== Dlat dihydrolipoyllysine-residue acetyltransferase in Drosophila melanogaster ==

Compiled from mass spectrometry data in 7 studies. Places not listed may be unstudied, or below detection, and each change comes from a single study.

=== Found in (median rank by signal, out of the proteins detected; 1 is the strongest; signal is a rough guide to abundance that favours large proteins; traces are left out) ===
- head	rank 150 of 4600 (2 studies, 120 to 180)
- S2R+ cells	rank 1900 of 4200 (1 study)

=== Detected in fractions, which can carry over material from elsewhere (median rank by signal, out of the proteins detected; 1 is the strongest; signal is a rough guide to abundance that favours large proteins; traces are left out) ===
- Kc167 cells, nucleus	rank 270 of 3600 (1 study)
- S2 cells, lipid droplets	rank 740 of 4100 (1 study)

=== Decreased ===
- indirect flight muscles of adult Drosophila melanogaster; salm knockdown vs wild type: 2.7-fold (n=2)

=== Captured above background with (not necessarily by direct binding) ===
- NeutrAvidin pull-downs of biotinylated proteins from fat body of Drosophila melanogaster larvae 6 h after wing imaginal disc ablation; Golgi Mgat2-TurboID vs cytosolic V5-TurboID labeling: 2.2-fold (n=3)

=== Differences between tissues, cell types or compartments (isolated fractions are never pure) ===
- Drosophila melanogaster; jump muscle vs flight muscle: 13-fold lower (n=2)